Proteome of Methylohalobius crimeensis 10Ki grown on methane [1-442 of 1771]

Methylohalobius crimeensis is a halophilic, obligately methanotrophic gammaproteobacterium isolated from a hypersaline lake. Here whole-cell proteins were measured from cultures grown on methane in air without ethylene. Methane is oxidized to methanol by particulate methane monooxygenase, then to formaldehyde by a PQQ-dependent methanol dehydrogenase, and the carbon is assimilated through the ribulose monophosphate cycle.

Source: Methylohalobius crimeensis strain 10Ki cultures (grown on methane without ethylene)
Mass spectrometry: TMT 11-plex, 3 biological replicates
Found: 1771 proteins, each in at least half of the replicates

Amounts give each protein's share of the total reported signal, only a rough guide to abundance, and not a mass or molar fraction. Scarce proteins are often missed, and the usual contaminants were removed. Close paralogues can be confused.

WP_022947522.1 (methanol/ethanol family PQQ-dependent dehydrogenase): 4.5%; WP_152485983.1 (hypothetical protein): 1.5%; WP_022946976.1 (peroxiredoxin): 1.1%; WP_022949373.1 (XrtA/PEP-CTERM system TPR-repeat protein PrsT): 1%; WP_022947523.1 (methanol oxidation system protein MoxJ): 1%; WP_022949426.1 (chaperonin): 0.87%; WP_022947590.1 (DNA-directed RNA polymerase subunit beta): 0.8%; WP_022947316.1 (bacterial ammonia monooxygenase, subunit AmoB): 0.77%; WP_022947482.1 (FtsH protease activity modulator HflK): 0.67%; WP_022950165.1 (F0F1 ATP synthase subunit beta): 0.66%; WP_022948545.1 (polyribonucleotide nucleotidyltransferase): 0.65%; WP_022947508.1 (Hsp20/alpha crystallin family protein): 0.63%; WP_026596635.1 (PspA/IM30 family protein): 0.61%; WP_022949488.1 (hypothetical protein): 0.59%.
WP_022947594.1 (elongation factor): 0.58%; WP_022948295.1 (XrtA/PEP-CTERM system TPR-repeat protein PrsT): 0.57%; WP_022949026.1 (transketolase): 0.57%; WP_022950050.1 (peroxidase): 0.57%; WP_022949089.1 (OmpA family protein): 0.54%; WP_022949025.1 (class II fructose-bisphosphate aldolase): 0.52%; WP_022948406.1 (Na(+)-translocating NADH-quinone reductase subunit A): 0.49%; WP_022950051.1 (cytochrome P450): 0.48%; WP_022947046.1 (preprotein translocase subunit SecA): 0.48%; WP_321162860.1 (ATP-dependent zinc metalloprotease FtsH): 0.46%; WP_022947608.1 (50S ribosomal protein L5): 0.46%; WP_022947987.1 (DegQ family serine endoprotease): 0.46%; WP_268741942.1 (F0F1 ATP synthase subunit alpha): 0.45%; WP_022946987.1 (oligopeptidase A): 0.45%.
WP_022949361.1 (uroporphyrinogen-III C-methyltransferase): 0.44%; WP_022947526.1 (MoxR family ATPase): 0.44%; WP_026596301.1 (methanol/ethanol family PQQ-dependent dehydrogenase): 0.44%; WP_022947609.1 (30S ribosomal protein S14): 0.43%; WP_022947510.1 (hypothetical protein): 0.43%; WP_022949030.1 (type I glyceraldehyde-3-phosphate dehydrogenase): 0.43%; WP_026596703.1 (3-hexulose-6-phosphate synthase): 0.42%; WP_022948637.1 (dynamin family protein): 0.42%; WP_022950169.1 (F0F1 ATP synthase subunit B): 0.42%; WP_022947743.1 (glutamate synthase large subunit): 0.4%; WP_022948051.1 (phosphoglycerate kinase): 0.4%; WP_022949484.1 (CDC48 family AAA ATPase): 0.4%; WP_022947196.1 (translation elongation factor Ts): 0.4%; WP_022950119.1 (peptidylprolyl isomerase): 0.39%.
WP_022949641.1 (membrane protein insertase YidC): 0.39%; WP_022948280.1 (S41 family peptidase): 0.37%; WP_022949378.1 (PrkA family serine protein kinase): 0.36%; WP_022947591.1 (DNA-directed RNA polymerase subunit beta'): 0.35%; WP_022949029.1 (pyruvate kinase): 0.33%; WP_022947978.1 (glucose-1-phosphate adenylyltransferase): 0.33%; WP_026596087.1 (AsmA family protein): 0.32%; WP_022948541.1 (translation initiation factor IF-2): 0.32%; WP_022948850.1 (TonB-dependent receptor): 0.32%; WP_022948833.1 (FAD/NAD(P)-binding oxidoreductase): 0.31%; WP_022949857.1 (hypothetical protein): 0.31%; WP_022949668.1 (glutamate--ammonia ligase): 0.3%; WP_026596095.1 (IMP dehydrogenase): 0.3%; WP_022950049.1 (hypothetical protein): 0.29%.
WP_022947385.1 (ATP-dependent chaperone ClpB): 0.29%; WP_022947583.1 (elongation factor Tu): 0.28%; WP_022949024.1 (class II fructose-bisphosphate aldolase): 0.28%; WP_022948999.1 (flagellar filament capping protein FliD): 0.28%; WP_022947748.1 (peroxiredoxin): 0.28%; WP_022949001.1 (flagellin): 0.28%; WP_022948756.1 (molecular chaperone HtpG): 0.28%; WP_022947318.1 (YcxB family protein): 0.28%; WP_022947483.1 (protease modulator HflC): 0.27%; WP_022948594.1 (formaldehyde-activating enzyme): 0.27%; WP_022946978.1 (bacterial ammonia monooxygenase, subunit AmoC): 0.27%; WP_026596587.1 (ATP-dependent protease ATPase subunit HslU): 0.26%; WP_022950011.1 (TonB-dependent receptor): 0.26%; WP_022950168.1 (F0F1 ATP synthase subunit delta): 0.26%.
WP_022947438.1 (caspase family protein): 0.26%; WP_022948822.1 (sodium-extruding oxaloacetate decarboxylase subunit alpha): 0.26%; WP_022948375.1 (peptidoglycan-binding protein LysM): 0.26%; WP_022949467.1 (hypothetical protein): 0.26%; WP_022949938.1 (molecular chaperone DnaK): 0.26%; WP_022948577.1 (NADH-quinone oxidoreductase subunit C): 0.25%; WP_022947644.1 (adenosylhomocysteinase): 0.25%; WP_022949314.1 (hypothetical protein): 0.25%; WP_022949592.1 (succinate dehydrogenase flavoprotein subunit): 0.25%; WP_022947606.1 (50S ribosomal protein L14): 0.24%; WP_022950068.1 (3-hydroxyacyl-CoA dehydrogenase NAD-binding domain-containing protein): 0.24%; WP_022949374.1 (low affinity iron permease family protein): 0.24%; WP_022949154.1 (hypothetical protein): 0.23%; WP_022948859.1 (preprotein translocase subunit YajC): 0.23%.
WP_022949055.1 (hypothetical protein): 0.22%; WP_051149820.1 (heavy metal translocating P-type ATPase): 0.22%; WP_022946995.1 (heavy metal translocating P-type ATPase): 0.21%; WP_022950181.1 (UPF0182 family protein): 0.21%; WP_022947013.1 (SRPBCC family protein): 0.21%; WP_022950048.1 (hypothetical protein): 0.21%; WP_022949247.1 (glycogen/starch/alpha-glucan phosphorylase): 0.2%; WP_022947664.1 (glycine--tRNA ligase subunit beta): 0.2%; WP_022947648.1 (alpha-amylase family glycosyl hydrolase): 0.2%; WP_022948953.1 (hypothetical protein): 0.2%; WP_022947558.1 (RNA polymerase sigma factor RpoD): 0.2%; WP_022948485.1 (TIGR04063 family PEP-CTERM/XrtA system glycosyltransferase): 0.2%; WP_022950066.1 (acyl-CoA dehydrogenase): 0.2%; WP_022948530.1 (energy-dependent translational throttle protein EttA): 0.2%.
WP_022949009.1 (hypothetical protein): 0.2%; WP_022949880.1 (xanthine dehydrogenase family protein molybdopterin-binding subunit): 0.2%; WP_026596328.1 (methionine synthase): 0.2%; WP_026596224.1 (30S ribosomal protein S7): 0.2%; WP_022949807.1 (hypothetical protein): 0.2%; WP_022947280.1 (alanine--tRNA ligase): 0.19%; WP_022948002.1 (SurA N-terminal domain-containing protein): 0.19%; WP_022950052.1 (glutathione S-transferase domain-containing protein): 0.19%; WP_022948994.1 (signal recognition particle protein): 0.19%; WP_022949309.1 (universal stress protein): 0.19%; WP_084684920.1 (gas vesicle protein): 0.19%; WP_040574918.1 (pyruvate dehydrogenase (acetyl-transferring), homodimeric type): 0.19%; WP_022949317.1 (septum site-determining protein MinD): 0.19%; WP_022949759.1 (neuraminidase-like domain-containing protein): 0.19%.
WP_022949360.1 (heme biosynthesis HemY N-terminal domain-containing protein): 0.19%; WP_022947852.1 (DNA gyrase subunit A): 0.19%; WP_022948798.1 (trigger factor): 0.18%; WP_022949487.1 (gas vesicle structural protein): 0.18%; WP_022947587.1 (50S ribosomal protein L1): 0.18%; WP_022947597.1 (50S ribosomal protein L4): 0.18%; WP_022947017.1 (TonB-dependent receptor): 0.18%; WP_022947105.1 (assimilatory sulfite reductase (NADPH) flavoprotein subunit): 0.18%; WP_022949045.1 (dihydroxy-acid dehydratase): 0.18%; WP_026596702.1 (6-phospho-3-hexuloisomerase): 0.18%; WP_022947734.1 (isoleucine--tRNA ligase): 0.17%; WP_022947959.1 (sulfotransferase domain-containing protein): 0.17%; WP_022947788.1 (SDR family NAD(P)-dependent oxidoreductase): 0.17%; WP_022947273.1 (Wzz/FepE/Etk N-terminal domain-containing protein): 0.17%.
WP_022948782.1 (phosphopyruvate hydratase): 0.17%; WP_022948142.1 (DUF1616 domain-containing protein): 0.17%; WP_022947186.1 (ketol-acid reductoisomerase): 0.17%; WP_022948715.1 (ATP-binding protein): 0.17%; WP_022948323.1 (aspartate--tRNA ligase): 0.16%; WP_084684938.1 (pitrilysin family protein): 0.16%; WP_022948064.1 (cytochrome c oxidase subunit II): 0.16%; WP_022947525.1 (methanol dehydrogenase [cytochrome c] subunit): 0.16%; WP_022947585.1 (transcription termination/antitermination protein NusG): 0.16%; WP_022948420.1 (transcription termination factor Rho): 0.16%; WP_022949369.1 (class I SAM-dependent methyltransferase): 0.16%; WP_022948466.1 (sulfate adenylyltransferase subunit CysN): 0.16%; WP_022948254.1 (maltose alpha-D-glucosyltransferase): 0.16%; WP_022948419.1 (glutamate-1-semialdehyde 2,1-aminomutase): 0.16%.
WP_022947615.1 (50S ribosomal protein L15): 0.16%; WP_022948138.1 (quinoprotein dehydrogenase-associated putative ABC transporter substrate-binding protein): 0.16%; WP_022947790.1 (iron-sulfur cluster carrier protein ApbC): 0.16%; WP_022948977.1 (DUF2760 domain-containing protein): 0.15%; WP_022947104.1 (NADPH-dependent assimilatory sulfite reductase hemoprotein subunit): 0.15%; WP_022947278.1 (recombinase RecA): 0.15%; WP_022949057.1 (citrate synthase): 0.15%; WP_022948407.1 (NADH:ubiquinone reductase (Na(+)-transporting) subunit B): 0.15%; WP_022947016.1 (glutamine-hydrolyzing): 0.15%; WP_022947294.1 (aminotransferase class V-fold PLP-dependent enzyme): 0.15%; WP_022950200.1 (diaminobutyrate--2-oxoglutarate transaminase): 0.15%; WP_022948474.1 (XrtA system polysaccharide chain length determinant): 0.14%; WP_022948148.1 (2-oxoacid:acceptor oxidoreductase family protein): 0.14%; WP_022947493.1 (NAD(P)-dependent methylenetetrahydromethanopterin dehydrogenase): 0.14%.
WP_051149826.1 (selenium-binding protein SBP56-related protein): 0.14%; WP_022947858.1 (30S ribosomal protein S1): 0.14%; WP_022948754.1 (DUF3014 domain-containing protein): 0.14%; WP_022949483.1 (GvpL/GvpF family gas vesicle protein): 0.14%; WP_022947595.1 (30S ribosomal protein S10): 0.14%; WP_022947537.1 (sodium-extruding oxaloacetate decarboxylase subunit alpha): 0.14%; WP_022949813.1 (Asp-tRNA(Asn)/Glu-tRNA(Gln) amidotransferase subunit): 0.14%; WP_022948414.1 (aconitate hydratase AcnA): 0.14%; WP_152485982.1 (hypothetical protein): 0.14%; WP_022947700.1 (Gfo/Idh/MocA family oxidoreductase): 0.14%; WP_022947042.1 (ATP-binding protein): 0.14%; WP_022948198.1 (NAD-dependent succinate-semialdehyde dehydrogenase): 0.13%; WP_022949575.1 (sorbosone dehydrogenase family protein): 0.13%; WP_022947528.1 (hypothetical protein): 0.13%.
WP_022949028.1 (class 1 fructose-bisphosphatase): 0.13%; WP_022948417.1 (3-deoxy-7-phosphoheptulonate synthase AroG): 0.13%; WP_084684883.1 (efflux RND transporter periplasmic adaptor subunit): 0.13%; WP_022948574.1 (sigma-54 dependent transcriptional regulator): 0.13%; WP_022947613.1 (30S ribosomal protein S5): 0.13%; WP_022949066.1 (phosphoenolpyruvate synthase): 0.13%; WP_022947738.1 (DUF1631 domain-containing protein): 0.13%; WP_022947611.1 (50S ribosomal protein L6): 0.13%; WP_022947636.1 (DNA polymerase I): 0.13%; WP_022949093.1 (mechanosensitive ion channel): 0.13%; WP_022947166.1 (DNA topoisomerase (ATP-hydrolyzing) subunit B): 0.13%; WP_022947021.1 (hypothetical protein): 0.13%; WP_152485957.1 (tetratricopeptide repeat protein): 0.13%; WP_022949454.1 (ribonuclease R): 0.13%.
WP_026596227.1 (30S ribosomal protein S4): 0.13%; WP_022949101.1 (Slp family lipoprotein): 0.13%; WP_022947831.1 (squalene--hopene cyclase): 0.12%; WP_022948959.1 (MTH1187 family thiamine-binding protein): 0.12%; WP_022948093.1 (sigma-54 dependent transcriptional regulator): 0.12%; WP_026596284.1 (5-methyltetrahydropteroyltriglutamate--homocysteine S-methyltransferase): 0.12%; WP_022948934.1 (TolC family outer membrane protein): 0.12%; WP_022949102.1 (hypothetical protein): 0.12%; WP_022950067.1 (acetyl-CoA C-acetyltransferase): 0.12%; WP_022947643.1 (methionine adenosyltransferase): 0.12%; WP_022947202.1 (RIP metalloprotease RseP): 0.12%; WP_022948610.1 (GTPase domain-containing protein): 0.12%; WP_022947903.1 (CHAD domain-containing protein): 0.12%; WP_022949413.1 (slipin family protein): 0.12%.
WP_152485951.1 (sigma-70 family RNA polymerase sigma factor): 0.12%; WP_022949485.1 (Hsp20/alpha crystallin family protein): 0.12%; WP_022950017.1 (peptidoglycan-associated lipoprotein Pal): 0.12%; WP_022949934.1 (carbamoyl-phosphate synthase large subunit): 0.12%; WP_022948065.1 (cytochrome c oxidase subunit I): 0.12%; WP_022949860.1 (hypothetical protein): 0.12%; WP_022947596.1 (50S ribosomal protein L3): 0.12%; WP_022947838.1 (DUF6781 family protein): 0.11%; WP_200861536.1 (site-2 protease family protein): 0.11%; WP_022947281.1 (aspartate kinase): 0.11%; WP_022947465.1 (sucrose synthase): 0.11%; WP_022950026.1 (YebC/PmpR family DNA-binding transcriptional regulator): 0.11%; WP_022949408.1 (multiheme c-type cytochrome): 0.11%; WP_022949701.1 (methyl-accepting chemotaxis protein): 0.11%.
WP_026596131.1 (30S ribosomal protein S2): 0.11%; WP_022948978.1 (Hsp70 family protein): 0.11%; WP_022947349.1 (toxic anion resistance protein): 0.11%; WP_022947307.1 (UbiH/UbiF/VisC/COQ6 family ubiquinone biosynthesis hydroxylase): 0.11%; WP_022948369.1 (hypothetical protein): 0.11%; WP_022948544.1 (30S ribosomal protein S15): 0.11%; WP_022948615.1 (DegQ family serine endoprotease): 0.11%; WP_022949815.1 (rod shape-determining protein): 0.11%; WP_022947427.1 (hypothetical protein): 0.11%; WP_022949424.1 (TRL-like family protein): 0.11%; WP_022949187.1 (valine--tRNA ligase): 0.11%; WP_022947089.1 (efflux RND transporter periplasmic adaptor subunit): 0.1%; WP_022948891.1 (50S ribosomal protein L19): 0.1%; WP_022949866.1 (MlaD family protein): 0.1%.
WP_022949924.1 (FAD-dependent oxidoreductase): 0.1%; WP_022948155.1 (alpha-glucan family phosphorylase): 0.1%; WP_022949181.1 (endopeptidase La): 0.1%; WP_022947435.1 (zf-HC2 domain-containing protein): 0.1%; WP_022950166.1 (F0F1 ATP synthase subunit gamma): 0.1%; WP_022948378.1 (enoyl-ACP reductase): 0.1%; WP_022947059.1 (YicC/YloC family endoribonuclease): 0.1%; WP_022947599.1 (50S ribosomal protein L2): 0.1%; WP_022949265.1 (DUF3754 domain-containing protein): 0.1%; WP_022949664.1 (SPOR domain-containing protein): 0.1%; WP_022947112.1 (bifunctional acetate--CoA ligase family protein/GNAT family N-acetyltransferase): 0.1%; WP_022949280.1 (ParA family protein): 0.1%; WP_022947022.1 (porphobilinogen synthase): 0.1%; WP_022947602.1 (30S ribosomal protein S3): 0.1%.
WP_022947782.1 (nodulation protein NfeD): 0.1%; WP_022948601.1 (ADP-forming succinate--CoA ligase subunit beta): 0.1%; WP_026596225.1 (30S ribosomal protein S8): 0.099%; WP_022947681.1 (50S ribosomal protein L20): 0.099%; WP_022948696.1 (patatin-like phospholipase family protein): 0.098%; WP_022949499.1 (peroxiredoxin): 0.098%; WP_022947649.1 (glycogen synthase): 0.097%; WP_022948989.1 (dihydrolipoyl dehydrogenase): 0.097%; WP_022948484.1 (XrtA/PEP-CTERM system amidotransferase): 0.097%; WP_022947761.1 (RNA polymerase factor sigma-54): 0.097%; WP_022948015.1 (leucyl aminopeptidase): 0.097%; WP_022949098.1 (phosphoketolase family protein): 0.096%; WP_022947961.1 (Re/Si-specific NAD(P)(+) transhydrogenase subunit alpha): 0.096%; WP_022948384.1 (ribulose-phosphate 3-epimerase): 0.096%.
WP_022949591.1 (succinate dehydrogenase iron-sulfur subunit): 0.096%; WP_022947439.1 (autotransporter outer membrane beta-barrel domain-containing protein): 0.095%; WP_022947750.1 (ribose-phosphate pyrophosphokinase): 0.094%; WP_022948010.1 (formate dehydrogenase subunit alpha): 0.094%; WP_022947603.1 (50S ribosomal protein L16): 0.094%; WP_022947951.1 (Rne/Rng family ribonuclease): 0.094%; WP_022948895.1 (FAD-dependent oxidoreductase): 0.094%; WP_022947742.1 (glutamate synthase subunit beta): 0.093%; WP_022949486.1 (sigma-54 dependent transcriptional regulator): 0.093%; WP_022947901.1 (lysine--tRNA ligase): 0.092%; WP_022949430.1 (pyrroloquinoline-quinone synthase PqqC): 0.092%; WP_026596394.1 (sulfate adenylyltransferase subunit CysD): 0.092%; WP_152485984.1 (hypothetical protein): 0.092%; WP_022948330.1 (multicopper oxidase domain-containing protein): 0.092%.
WP_022948790.1 (DUF4340 domain-containing protein): 0.091%; WP_022950182.1 (ribose-5-phosphate isomerase RpiA): 0.091%; WP_022950116.1 (cell division protein ZipA): 0.091%; WP_022949657.1 (UDP-N-acetylmuramoyl-tripeptide--D-alanyl-D-alanine ligase): 0.09%; WP_200861531.1 (aspartate kinase): 0.089%; WP_022949276.1 (patatin-like phospholipase family protein): 0.089%; WP_022949370.1 (methyltransferase domain-containing protein): 0.089%; WP_022949144.1 (MotA/TolQ/ExbB proton channel family protein): 0.089%; WP_022949182.1 (aldehyde dehydrogenase): 0.089%; WP_022947990.1 (DUF4845 domain-containing protein): 0.087%; WP_022950173.1 (ParB/RepB/Spo0J family partition protein): 0.087%; WP_022947054.1 (hypothetical protein): 0.086%; WP_022949812.1 (Asp-tRNA(Asn)/Glu-tRNA(Gln) amidotransferase subunit): 0.086%; WP_022946998.1 (TolC family protein): 0.085%.
WP_200861546.1 (hypothetical protein): 0.085%; WP_022949562.1 (50S ribosomal protein L21): 0.084%; WP_022947836.1 (1-deoxy-D-xylulose-5-phosphate synthase): 0.084%; WP_022948741.1 (N-6 DNA methylase): 0.084%; WP_022948444.1 (4a-hydroxytetrahydrobiopterin dehydratase): 0.084%; WP_022947757.1 (bifunctional phosphoribosylaminoimidazolecarboxamide formyltransferase/IMP cyclohydrolase): 0.082%; WP_022948605.1 (type IV pilus biogenesis/stability protein PilW): 0.082%; WP_022949574.1 (signal peptide peptidase SppA): 0.082%; WP_022949404.1 (alpha-D-glucose phosphate-specific phosphoglucomutase): 0.081%; WP_022950174.1 (ParA family protein): 0.081%; WP_022948264.1 (co-chaperone DjlA): 0.081%; WP_022948636.1 (6-phosphofructokinase): 0.081%; WP_022949808.1 (Hsp70 family protein): 0.081%; WP_022948284.1 (rhodanese-like domain-containing protein): 0.081%.
WP_022948099.1 (1-(5-phosphoribosyl)-5-[(5-phosphoribosylamino)methylideneamino]imidazole-4-carboxamide isomerase): 0.08%; WP_022947813.1 (DUF255 domain-containing protein): 0.08%; WP_022947797.1 (protein-disulfide reductase DsbD): 0.079%; WP_022947531.1 (vWA domain-containing protein): 0.079%; WP_022949392.1 (hypothetical protein): 0.079%; WP_022949191.1 (NADH:flavin oxidoreductase): 0.079%; WP_022948006.1 (NAD-dependent formate dehydrogenase): 0.079%; WP_022948623.1 (mannose-1-phosphate guanylyltransferase/mannose-6-phosphate isomerase): 0.078%; WP_022947600.1 (30S ribosomal protein S19): 0.078%; WP_022949457.1 (acetyl-CoA carboxylase carboxyl transferase subunit alpha): 0.078%; WP_022947179.1 (ATP-dependent Clp protease ATP-binding subunit ClpA): 0.078%; WP_022949131.1 (penicillin-binding protein 1A): 0.077%; WP_235044667.1 (N-acetylmuramoyl-L-alanine amidase): 0.077%; WP_022947239.1 (polysaccharide pyruvyl transferase family protein): 0.077%.
WP_022949458.1 (dienelactone hydrolase family protein): 0.076%; WP_022948132.1 (tyrosine--tRNA ligase): 0.076%; WP_022948409.1 (NADH:ubiquinone reductase (Na(+)-transporting) subunit D): 0.076%; WP_022947062.1 (hypothetical protein): 0.075%; WP_022948726.1 (AMP-binding protein): 0.075%; WP_152485968.1 (peptide chain release factor 2): 0.075%; WP_022948180.1 (TRAP transporter substrate-binding protein DctP): 0.075%; WP_022947467.1 (TolC family protein): 0.075%; WP_022949822.1 (D-alanyl-D-alanine carboxypeptidase family protein): 0.074%; WP_084684779.1 (ABC transporter substrate-binding protein): 0.074%; WP_022947566.1 (heme-binding protein): 0.073%; WP_022947607.1 (50S ribosomal protein L24): 0.073%; WP_022948704.1 (ATP synthase subunit B): 0.072%; WP_022948858.1 (protein translocase subunit SecD): 0.071%.
WP_022948357.1 (aspartyl/asparaginyl beta-hydroxylase domain-containing protein): 0.071%; WP_022947781.1 (slipin family protein): 0.071%; WP_022947222.1 (sugar transferase): 0.071%; WP_022948257.1 (single-stranded DNA-binding protein): 0.07%; WP_022948250.1 (malto-oligosyltrehalose synthase): 0.069%; WP_022948979.1 (Hsp70 family protein): 0.069%; WP_022947753.1 (hypothetical protein): 0.069%; WP_022949058.1 (penicillin-binding protein activator): 0.069%; WP_022949287.1 (phosphoribosylformylglycinamidine synthase): 0.069%; WP_022949281.1 (ABC transporter substrate-binding protein): 0.069%; WP_022949382.1 (DJ-1/PfpI family protein): 0.069%; WP_022947024.1 (oxygen-dependent coproporphyrinogen oxidase): 0.069%; WP_022947360.1 (DUF748 domain-containing protein): 0.069%; WP_022948951.1 (bifunctional [glutamate--ammonia ligase]-adenylyl-L-tyrosine phosphorylase/[glutamate--ammonia-ligase] adenylyltransferase): 0.068%.
WP_022947862.1 (3-isopropylmalate dehydratase large subunit): 0.068%; WP_022948040.1 (type II secretion system secretin): 0.068%; WP_022947618.1 (30S ribosomal protein S11): 0.068%; WP_022949331.1 (DUF2959 domain-containing protein): 0.068%; WP_022947989.1 (signal peptidase I): 0.068%; WP_022948985.1 (hypothetical protein): 0.067%; WP_022947922.1 (type I-C CRISPR-associated protein Cas7/Csd2): 0.067%; WP_022950162.1 (glutamine--fructose-6-phosphate transaminase (isomerizing)): 0.067%; WP_022949626.1 (type I-E CRISPR-associated protein Cas7/Cse4/CasC): 0.067%; WP_022948270.1 (acetylglutamate kinase): 0.067%; WP_022949167.1 (30S ribosomal protein S9): 0.067%; WP_040574348.1 (MucB/RseB C-terminal domain-containing protein): 0.067%; WP_040574368.1 (cytochrome b/b6 domain-containing protein): 0.066%; WP_022948469.1 (acetate--CoA ligase): 0.066%.
WP_022948950.1 (branched-chain amino acid transaminase): 0.066%; WP_022948084.1 (type I DNA topoisomerase): 0.066%; WP_022948242.1 (formylmethanofuran dehydrogenase subunit C): 0.066%; WP_321162848.1 (dihydrolipoyllysine-residue acetyltransferase): 0.066%; WP_026596361.1 (2,3-bisphosphoglycerate-independent phosphoglycerate mutase): 0.066%; WP_022949375.1 (NAD-glutamate dehydrogenase): 0.066%; WP_022947855.1 (prephenate dehydratase): 0.066%; WP_022949166.1 (50S ribosomal protein L13): 0.066%; WP_022946984.1 (KpsF/GutQ family sugar-phosphate isomerase): 0.066%; WP_022949021.1 (50S ribosomal protein L28): 0.065%; WP_022948011.1 (NADH-quinone oxidoreductase subunit NuoF): 0.065%; WP_022947461.1 (arginine--tRNA ligase): 0.065%; WP_022947478.1 (potassium channel family protein): 0.065%; WP_022947174.1 (adenylosuccinate lyase): 0.065%.
WP_026596762.1 (hypothetical protein): 0.064%; WP_268741926.1 (ribosome recycling factor): 0.064%; WP_022949997.1 (argininosuccinate lyase): 0.064%; WP_022948269.1 (phosphomannomutase/phosphoglucomutase): 0.063%; WP_022947538.1 (acetyl-CoA carboxylase biotin carboxylase subunit): 0.063%; WP_022949996.1 (HAD-IIA family hydrolase): 0.063%; WP_022948583.1 (SulP family inorganic anion transporter): 0.063%; WP_022947384.1 (hypothetical protein): 0.063%; WP_022947998.1 (heavy-metal-associated domain-containing protein): 0.062%; WP_022947469.1 (CusA/CzcA family heavy metal efflux RND transporter): 0.062%; WP_022949647.1 (cell division protein FtsZ): 0.062%; WP_022948490.1 (sulfotransferase): 0.062%; WP_022947678.1 (threonine--tRNA ligase): 0.062%; WP_022948133.1 (phosphomannomutase): 0.062%.
WP_022947969.1 (DNA mismatch repair protein MutS): 0.062%; WP_235044614.1 (TIGR03013 family XrtA/PEP-CTERM system glycosyltransferase): 0.062%; WP_022949648.1 (cell division protein FtsA): 0.061%; WP_022948363.1 (ELM1/GtrOC1 family putative glycosyltransferase): 0.061%; WP_022950016.1 (tol-pal system protein YbgF): 0.061%; WP_022948461.1 (lipoprotein-releasing ABC transporter permease subunit): 0.061%; WP_022946997.1 (efflux RND transporter periplasmic adaptor subunit): 0.061%; WP_022949308.1 (ATP-binding cassette domain-containing protein): 0.061%; WP_022948954.1 (proline--tRNA ligase): 0.06%; WP_022948770.1 (ACP S-malonyltransferase): 0.06%; WP_022947486.1 (cytochrome-c peroxidase): 0.059%; WP_022947313.1 (formate--tetrahydrofolate ligase): 0.059%; WP_022948561.1 (F0F1 ATP synthase subunit delta): 0.059%; WP_022947752.1 (glutamate--tRNA ligase): 0.059%.
WP_022948106.1 (type II secretion system major pseudopilin): 0.058%; WP_022950148.1 (bacterioferritin): 0.058%; WP_022949219.1 (DUF499 domain-containing protein): 0.058%; WP_022949349.1 (glycosyltransferase): 0.058%; WP_022947912.1 (Fe-S cluster assembly ATPase SufC): 0.058%; WP_022949193.1 (hypothetical protein): 0.058%; WP_022947098.1 (cation-transporting P-type ATPase): 0.058%; WP_051149790.1 (gas vesicle protein): 0.058%; WP_022950095.1 (UTP--glucose-1-phosphate uridylyltransferase): 0.057%; WP_022947530.1 (MxaK protein): 0.057%; WP_026596293.1 (1,4-alpha-glucan branching protein): 0.057%; WP_022947047.1 (bifunctional glutamate N-acetyltransferase/amino-acid acetyltransferase ArgJ): 0.057%; WP_022949227.1 (ABC transporter substrate-binding protein): 0.057%; WP_152486027.1 (hypothetical protein): 0.057%.
WP_022949203.1 (hypothetical protein): 0.057%; WP_022949319.1 (phosphomethylpyrimidine synthase ThiC): 0.057%; WP_022949224.1 (competence/damage-inducible protein A): 0.057%; WP_022949480.1 (PAS domain S-box protein): 0.057%; WP_022948428.1 (formate-dependent phosphoribosylglycinamide formyltransferase): 0.057%; WP_022949610.1 (acetyl-CoA carboxylase, carboxyltransferase subunit beta): 0.056%; WP_022949088.1 (hypothetical protein): 0.056%; WP_022947271.1 (hypothetical protein): 0.056%; WP_022948297.1 (outer membrane protein assembly factor BamA): 0.056%; WP_022949669.1 (porin): 0.056%; WP_022949077.1 (metallophosphoesterase): 0.056%; WP_022948077.1 (pitrilysin family protein): 0.056%; WP_022947090.1 (CusA/CzcA family heavy metal efflux RND transporter): 0.056%; WP_026596195.1 (HAD-IIB family hydrolase): 0.056%.
WP_022949300.1 (multicopper oxidase domain-containing protein): 0.056%; WP_022947288.1 (aconitate hydratase): 0.056%; WP_022948318.1 (Grx4 family monothiol glutaredoxin): 0.055%; WP_200861522.1 (M23 family metallopeptidase): 0.055%; WP_026596525.1 (homoserine dehydrogenase): 0.055%; WP_022947718.1 (histidinol-phosphate transaminase): 0.055%; WP_022948912.1 (NADP-dependent isocitrate dehydrogenase): 0.055%; WP_022948425.1 (FlgO family outer membrane protein): 0.055%; WP_022949893.1 (LemA family protein): 0.055%; WP_022949022.1 (50S ribosomal protein L33): 0.055%; WP_022947369.1 (patatin-like phospholipase family protein): 0.055%; WP_022949324.1 (aminopeptidase N): 0.055%; WP_022947881.1 (chemotaxis protein CheA): 0.055%; WP_022948611.1 (GTPase domain-containing protein): 0.054%.
WP_022949935.1 (glutamine-hydrolyzing carbamoyl-phosphate synthase small subunit): 0.054%; WP_022948446.1 (GTP cyclohydrolase I FolE): 0.054%; WP_022947985.1 (sigma-E factor negative regulatory protein): 0.054%; WP_022950092.1 (pyridoxal phosphate-dependent aminotransferase): 0.054%; WP_022948370.1 (argininosuccinate synthase): 0.054%; WP_022948445.1 (formaldehyde-activating enzyme): 0.054%; WP_022949275.1 (carbon-nitrogen hydrolase family protein): 0.054%; WP_152485933.1 (TolC family protein): 0.054%.

A PQQ-dependent methanol dehydrogenase and its partner MoxJ are among the most abundant proteins, as expected for a cell oxidizing methane through methanol. The monooxygenase subunit annotated as ammonia monooxygenase AmoB is most likely the pmoB subunit of particulate methane monooxygenase, since the two enzymes are homologous. 3-Hexulose-6-phosphate synthase, the entry enzyme of the ribulose monophosphate cycle, also ranks high.